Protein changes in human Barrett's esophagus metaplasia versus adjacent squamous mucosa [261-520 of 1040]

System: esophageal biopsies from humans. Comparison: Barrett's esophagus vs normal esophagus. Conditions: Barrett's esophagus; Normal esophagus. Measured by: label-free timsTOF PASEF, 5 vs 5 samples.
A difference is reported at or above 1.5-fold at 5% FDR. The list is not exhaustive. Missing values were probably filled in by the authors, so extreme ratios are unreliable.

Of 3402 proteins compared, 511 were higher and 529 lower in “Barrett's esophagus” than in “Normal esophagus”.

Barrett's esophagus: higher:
- COL14A1 – Collagen alpha-1(XIV) chain — 3.7x
- ITGA8 – Integrin alpha-8 — 3.6x
- PLVAP – Plasmalemma vesicle-associated protein — 3.6x
- TBCA – Tubulin-specific chaperone A — 3.6x
- NUP62 – Nuclear pore glycoprotein p62 — 3.6x
- ARF3 – ADP-ribosylation factor 3 — 3.6x
- PARVA – Alpha-parvin — 3.6x
- SUCLG1 – Succinate--CoA ligase [ADP/GDP-forming] subunit alpha, mitochondrial — 3.6x
- HDGFL2 – Hepatoma-derived growth factor-related protein 2 — 3.5x
- DAG1 – Dystroglycan 1 — 3.5x
- MCU – Calcium uniporter protein, mitochondrial — 3.5x
- PSMB10 – Proteasome subunit beta type-10 — 3.5x
- HADH – Hydroxyacyl-coenzyme A dehydrogenase, mitochondrial — 3.5x
- SERPINH1 – Serpin H1 — 3.5x
- ASS1 – Argininosuccinate synthase — 3.5x
- BDH2 – Dehydrogenase/reductase SDR family member 6 — 3.5x
- PKP1 – Plakophilin-1 — 3.5x
- PCYT1A – Choline-phosphate cytidylyltransferase A — 3.5x
- ANXA5 – Annexin A5 — 3.4x
- RABL6 – Rab-like protein 6 — 3.4x
- FLNB – Filamin-B — 3.4x
- EMILIN1 – EMILIN-1 — 3.4x
- TOMM34 – Mitochondrial import receptor subunit TOM34 — 3.3x
- OCIAD2 – OCIA domain-containing protein 2 — 3.3x
- ISG15 – Ubiquitin-like protein ISG15 — 3.3x
- CYCS – Cytochrome c — 3.3x
- ERGIC1 – Endoplasmic reticulum-Golgi intermediate compartment protein 1 — 3.3x
- MECP2 – Methyl-CpG-binding protein 2 — 3.3x
- ACAT1 – Acetyl-CoA acetyltransferase, mitochondrial — 3.3x
- LRRC59 – Leucine-rich repeat-containing protein 59 — 3.3x
- STT3A – Dolichyl-diphosphooligosaccharide--protein glycosyltransferase subunit STT3A — 3.2x
- CLU – Clusterin — 3.2x
- TM9SF2 – Transmembrane 9 superfamily member 2 — 3.2x
- FN1 – Fibronectin — 3.2x
- TMEM263 – Transmembrane protein 263 — 3.2x
- DNAJC3 – DnaJ homolog subfamily C member 3 — 3.2x
- CAVIN2 – Caveolae-associated protein 2 — 3.2x
- DDOST – Dolichyl-diphosphooligosaccharide--protein glycosyltransferase 48 kDa subunit — 3.2x
- COQ9 – Ubiquinone biosynthesis protein COQ9, mitochondrial — 3.2x
- HSP90B1 – Endoplasmin — 3.2x
- SEC61B – Protein transport protein Sec61 subunit beta — 3.2x
- SMARCD2 – SWI/SNF-related matrix-associated actin-dependent regulator of chromatin subfamily D member 2 — 3.1x
- HLA-DRA – HLA class II histocompatibility antigen, DR alpha chain — 3.1x
- SPINT1 – Kunitz-type protease inhibitor 1 — 3.1x
- RPL15 – Large ribosomal subunit protein eL15 — 3.1x
- UQCRQ – Cytochrome b-c1 complex subunit 8 — 3.1x
- RRAS – Ras-related protein R-Ras — 3.1x
- PTPN1 – Tyrosine-protein phosphatase non-receptor type 1 — 3.1x
- H2AZ2 – Histone H2A.V — 3.1x
- KRT19 – Keratin, type I cytoskeletal 19 — 3.1x
- F13A1 – Coagulation factor XIII A chain — 3.1x
- NAXD – ATP-dependent (S)-NAD(P)H-hydrate dehydratase — 3.1x
- SLC4A2 – Anion exchange protein 2 — 3.1x
- EFHD2 – EF-hand domain-containing protein D2 — 3.1x
- TST – Thiosulfate sulfurtransferase — 3.1x
- MVP – Major vault protein — 3x
- SAMHD1 – Deoxynucleoside triphosphate triphosphohydrolase SAMHD1 — 3x
- LAP3 – Cytosol aminopeptidase — 3x
- TPP1 – Tripeptidyl-peptidase 1 — 3x
- PFKL – ATP-dependent 6-phosphofructokinase, liver type — 3x
- DDT – D-dopachrome decarboxylase — 3x
- DLST – Dihydrolipoyllysine-residue succinyltransferase component of 2-oxoglutarate dehydrogenase complex, mitochondrial — 3x
- CMA1 – Chymase — 3x
- SULT1C2 – Sulfotransferase 1C2 — 3x
- BGN – Biglycan — 3x
- AIFM1 – Apoptosis-inducing factor 1, mitochondrial — 3x
- FAM3C – Protein FAM3C — 2.9x
- SEPTIN11 – Septin-11 — 2.9x
- PGM5 – Phosphoglucomutase-like protein 5 — 2.9x
- NUTF2 – Nuclear transport factor 2 — 2.9x
- AHSG – Alpha-2-HS-glycoprotein — 2.9x
- KNG1 – Kininogen-1 — 2.9x
- MARK2 – Serine/threonine-protein kinase MARK2 — 2.9x
- VCL – Vinculin — 2.9x
- AKR1A1 – Aldo-keto reductase family 1 member A1 — 2.9x
- C9 – Complement component C9 — 2.9x
- FERMT2 – Fermitin family homolog 2 — 2.9x
- ATP6V1C1 – V-type proton ATPase subunit C 1 — 2.9x
- PDIA3 – Protein disulfide-isomerase A3 — 2.9x
- LGALS3BP – Galectin-3-binding protein — 2.9x
- PCBD1 – Pterin-4-alpha-carbinolamine dehydratase — 2.8x
- TXNRD1 – Thioredoxin reductase 1, cytoplasmic — 2.8x
- ATP5PB – ATP synthase peripheral stalk subunit b, mitochondrial — 2.8x
- ETHE1 – Persulfide dioxygenase ETHE1, mitochondrial — 2.8x
- CD14 – Monocyte differentiation antigen CD14 — 2.8x
- RNASET2 – Ribonuclease T2 — 2.8x
- COPG2 – Coatomer subunit gamma-2 — 2.8x
- ITPR3 – Inositol 1,4,5-trisphosphate-gated calcium channel ITPR3 — 2.8x
- SEC62 – Translocation protein SEC62 — 2.8x
- HOOK3 – Protein Hook homolog 3 — 2.8x
- AK1 – Adenylate kinase isoenzyme 1 — 2.8x
- CASP7 – Caspase-7 — 2.8x
- HAGH – Hydroxyacylglutathione hydrolase, mitochondrial — 2.8x
- HSPB6 – Heat shock protein beta-6 — 2.8x
- TF – Serotransferrin — 2.7x
- CFL2 – Cofilin-2 — 2.7x
- FLNC – Filamin-C — 2.7x
- SUMF2 – Inactive C-alpha-formylglycine-generating enzyme 2 — 2.7x
- MPI – Mannose-6-phosphate isomerase — 2.7x
- AIMP2 – Aminoacyl tRNA synthase complex-interacting multifunctional protein 2 — 2.7x
- PTGES2 – Prostaglandin E synthase 2 — 2.7x
- ASL – Argininosuccinate lyase — 2.7x
- FKBP11 – Peptidyl-prolyl cis-trans isomerase FKBP11 — 2.7x
- PLS1 – Plastin-1 — 2.7x
- LYPLA2 – Acyl-protein thioesterase 2 — 2.7x
- RPL18A – Large ribosomal subunit protein eL20 — 2.7x
- HID1 – Protein HID1 — 2.7x
- CHP1 – Calcineurin B homologous protein 1 — 2.7x
- AP1M2 – AP-1 complex subunit mu-2 — 2.7x
- SLC25A24 – Mitochondrial adenyl nucleotide antiporter SLC25A24 — 2.7x
- FMNL1 – Formin-like protein 1 — 2.6x
- SERPINB6 – Serpin B6 — 2.6x
- GSTO1 – Glutathione S-transferase omega-1 — 2.6x
- SCRN1 – Secernin-1 — 2.6x
- BAZ1B – Tyrosine-protein kinase BAZ1B — 2.6x
- PLD1 – Phospholipase D1 — 2.6x
- GMPPB – Mannose-1-phosphate guanylyltransferase catalytic subunit beta — 2.6x
- PRDX3 – Thioredoxin-dependent peroxide reductase, mitochondrial — 2.6x
- CTSZ – Cathepsin Z — 2.6x
- GALNT4 – Polypeptide N-acetylgalactosaminyltransferase 4 — 2.6x
- TTC38 – Tetratricopeptide repeat protein 38 — 2.6x
- EPB41L2 – Band 4.1-like protein 2 — 2.6x
- CDC42EP1 – Cdc42 effector protein 1 — 2.5x
- NDUFB9 – NADH dehydrogenase [ubiquinone] 1 beta subcomplex subunit 9 — 2.5x
- IDH1 – Isocitrate dehydrogenase [NADP] cytoplasmic — 2.5x
- CPT1A – Carnitine O-palmitoyltransferase 1, liver isoform — 2.5x
- PIK3R2 – Phosphatidylinositol 3-kinase regulatory subunit beta — 2.5x
- WARS1 – Tryptophan--tRNA ligase, cytoplasmic — 2.5x
- LSR – Lipolysis-stimulated lipoprotein receptor — 2.5x
- CPA3 – Mast cell carboxypeptidase A — 2.5x

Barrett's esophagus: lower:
- TESC – Calcineurin B homologous protein 3 — 5.5x
- RHCG – Ammonium transporter Rh type C — 5.5x
- EIF4H – Eukaryotic translation initiation factor 4H — 5.5x
- EPS8L2 – Epidermal growth factor receptor kinase substrate 8-like protein 2 — 5.4x
- SEC11C – Signal peptidase complex catalytic subunit SEC11C — 5.3x
- TRIM26 – Tripartite motif-containing protein 26 — 5.3x
- TMOD1 – Tropomodulin-1 — 5.3x
- TRIM16 – Tripartite motif-containing protein 16 — 5.3x
- EPS8L1 – Epidermal growth factor receptor kinase substrate 8-like protein 1 — 5.3x
- PRXL2A – Peroxiredoxin-like 2A — 5.1x
- RPL11 – Large ribosomal subunit protein uL5 — 5.1x
- CANT1 – Soluble calcium-activated nucleotidase 1 — 5x
- HP – Haptoglobin — 4.9x
- SCARB2 – Lysosome membrane protein 2 — 4.9x
- IPO7 – Importin-7 — 4.9x
- SEC24B – Protein transport protein Sec24B — 4.8x
- SERPINB4 – Serpin B4 — 4.8x
- REL – Proto-oncogene c-Rel — 4.7x
- H1-1 – Histone H1.1 — 4.7x
- TWF1 – Twinfilin-1 — 4.6x
- CAPN2 – Calpain-2 catalytic subunit — 4.6x
- ANXA8L1 – Annexin A8-like protein 1 — 4.6x
- SLC16A1 – Monocarboxylate transporter 1 — 4.5x
- SERPINB13 – Serpin B13 — 4.5x
- NIBAN2 – Protein Niban 2 — 4.5x
- ZPR1 – Zinc finger protein ZPR1 — 4.4x
- TXN – Thioredoxin — 4.4x
- RABGGTA – Geranylgeranyl transferase type-2 subunit alpha — 4.4x
- CLIP1 – CAP-Gly domain-containing linker protein 1 — 4.4x
- SERPINB1 – Leukocyte elastase inhibitor — 4.4x
- PPP1R1B – Protein phosphatase 1 regulatory subunit 1B — 4.3x
- TOM1 – Target of Myb1 membrane trafficking protein — 4.3x
- COL17A1 – Collagen alpha-1(XVII) chain — 4.3x
- CUL1 – Cullin-1 — 4.3x
- PDHX – Pyruvate dehydrogenase protein X component, mitochondrial — 4.3x
- PGD – 6-phosphogluconate dehydrogenase, decarboxylating — 4.2x
- SMC1A – Structural maintenance of chromosomes protein 1A — 4.2x
- DHFR – Dihydrofolate reductase — 4.1x
- SORD – Sorbitol dehydrogenase — 4.1x
- AKAP13 – A-kinase anchor protein 13 — 4.1x
- FH – Fumarate hydratase, mitochondrial — 4.1x
- USP13 – Ubiquitin carboxyl-terminal hydrolase 13 — 4.1x
- VSIG10L – V-set and immunoglobulin domain-containing protein 10-like — 4.1x
- NAGK – N-acetyl-D-glucosamine kinase — 4.1x
- DNAJB1 – DnaJ homolog subfamily B member 1 — 4x
- EHBP1L1 – EH domain-binding protein 1-like protein 1 — 4x
- PDLIM2 – PDZ and LIM domain protein 2 — 4x
- SLC9A1 – Sodium/hydrogen exchanger 1 — 4x
- CPT2 – Carnitine O-palmitoyltransferase 2, mitochondrial — 4x
- SNX9 – Sorting nexin-9 — 4x
- TIMM44 – Mitochondrial import inner membrane translocase subunit TIM44 — 3.9x
- CPS1 – Carbamoyl-phosphate synthase [ammonia], mitochondrial — 3.9x
- CNN3 – Calponin-3 — 3.9x
- NES – Nestin — 3.9x
- HNRNPR – Heterogeneous nuclear ribonucleoprotein R — 3.8x
- PITPNA – Phosphatidylinositol transfer protein alpha isoform — 3.8x
- CRACDL – CRACD-like protein — 3.8x
- SPEN – Msx2-interacting protein — 3.8x
- KTN1 – Kinectin — 3.7x
- ARHGEF16 – Rho guanine nucleotide exchange factor 16 — 3.7x
- ATP1B3 – Sodium/potassium-transporting ATPase subunit beta-3 — 3.6x
- DCTN4 – Dynactin subunit 4 — 3.6x
- TBC1D2 – TBC1 domain family member 2A — 3.6x
- PLS3 – Plastin-3 — 3.6x
- ATP5ME – ATP synthase F(0) complex subunit e, mitochondrial — 3.6x
- ARF4 – ADP-ribosylation factor 4 — 3.5x
- IGFALS – Insulin-like growth factor-binding protein complex acid labile subunit — 3.5x
- GIPC1 – PDZ domain-containing protein GIPC1 — 3.5x
- TTC9 – Tetratricopeptide repeat protein 9A — 3.5x
- DDX24 – ATP-dependent RNA helicase DDX24 — 3.5x
- NACA – Nascent polypeptide-associated complex subunit alpha, muscle-specific form — 3.4x
- NUP205 – Nuclear pore complex protein Nup205 — 3.4x
- GOSR2 – Golgi SNAP receptor complex member 2 — 3.4x
- MPP7 – MAGUK p55 subfamily member 7 — 3.4x
- ALCAM – CD166 antigen — 3.4x
- RPAP3 – RNA polymerase II-associated protein 3 — 3.4x
- SMC2 – Structural maintenance of chromosomes protein 2 — 3.4x
- FAM114A1 – Protein NOXP20 — 3.4x
- EIF3H – Eukaryotic translation initiation factor 3 subunit H — 3.4x
- RBM26 – RNA-binding protein 26 — 3.4x
- CCDC86 – Coiled-coil domain-containing protein 86 — 3.4x
- TACC1 – Transforming acidic coiled-coil-containing protein 1 — 3.3x
- FARSB – Phenylalanine--tRNA ligase beta subunit — 3.3x
- MYH13 – Myosin-13 — 3.3x
- NECTIN4 – Nectin-4 — 3.3x
- CLIC3 – Chloride intracellular channel protein 3 — 3.3x
- EIF3D – Eukaryotic translation initiation factor 3 subunit D — 3.3x
- MGLL – Monoglyceride lipase — 3.3x
- SH3GL1 – Endophilin-A2 — 3.3x
- BNIP1 – Vesicle transport protein SEC20 — 3.2x
- DDB1 – DNA damage-binding protein 1 — 3.2x
- SUPT16H – FACT complex subunit SPT16 — 3.2x
- LAD1 – Ladinin-1 — 3.2x
- PYM1 – Partner of Y14 and mago — 3.2x
- QKI – KH domain-containing RNA-binding protein QKI — 3.2x
- ITPR1 – Inositol 1,4,5-trisphosphate-gated calcium channel ITPR1 — 3.2x
- SERPINB2 – Plasminogen activator inhibitor 2 — 3.2x
- HEBP2 – Heme-binding protein 2 — 3.1x
- LARP7 – La-related protein 7 — 3.1x
- TMPRSS11B – Transmembrane protease serine 11B — 3.1x
- YARS1 – Tyrosine--tRNA ligase, cytoplasmic — 3.1x
- AHNAK – Neuroblast differentiation-associated protein AHNAK — 3.1x
- IDE – Insulin-degrading enzyme — 3.1x
- UBQLN1 – Ubiquilin-1 — 3.1x
- PDE4DIP – Myomegalin — 3.1x
- MRPS7 – Small ribosomal subunit protein uS7m — 3.1x
- ALDH4A1 – Delta-1-pyrroline-5-carboxylate dehydrogenase, mitochondrial — 3x
- UBE2K – Ubiquitin-conjugating enzyme E2 K — 3x
- GBP7 – Guanylate-binding protein 7 — 3x
- KRT76 – Keratin, type II cytoskeletal 2 oral — 3x
- NECTIN1 – Nectin-1 — 3x
- TACC2 – Transforming acidic coiled-coil-containing protein 2 — 3x
- SNX27 – Sorting nexin-27 — 3x
- OBSCN – Obscurin — 2.9x
- ANKS1A – Ankyrin repeat and SAM domain-containing protein 1A — 2.9x
- AP3B1 – AP-3 complex subunit beta-1 — 2.9x
- KRT74 – Keratin, type II cytoskeletal 74 — 2.9x
- SERPINB5 – Serpin B5 — 2.9x
- DTYMK – Thymidylate kinase — 2.9x
- SYTL2 – Synaptotagmin-like protein 2 — 2.9x
- CCT6B – T-complex protein 1 subunit zeta-2 — 2.9x
- NAMPT – Nicotinamide phosphoribosyltransferase — 2.9x
- NDRG1 – Protein NDRG1 — 2.9x
- PML – Protein PML — 2.9x
- MAB21L4 – Protein mab-21-like 4 — 2.8x
- SCO2 – Protein SCO2 homolog, mitochondrial — 2.8x
- COL15A1 – Collagen alpha-1(XV) chain — 2.8x
- PADI1 – Protein-arginine deiminase type-1 — 2.8x
- RBM3 – RNA-binding protein 3 — 2.8x
- CTTN – Src substrate cortactin — 2.8x